== PC 16:2_22:6 ==

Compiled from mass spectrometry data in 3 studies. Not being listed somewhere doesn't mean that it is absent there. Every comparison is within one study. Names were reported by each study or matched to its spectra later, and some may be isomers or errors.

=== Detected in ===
* skeletal muscle (Mus musculus) — 1 study
* heart (Mus musculus) — 1 study

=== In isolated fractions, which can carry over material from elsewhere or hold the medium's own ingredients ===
* skeletal muscle, mitochondria (Mus musculus) — 1 study

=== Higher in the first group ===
* skeletal muscle of 8-10 week old male C57BL/6J mice; Fads2 knockout vs wild type: 1.5× (n=3)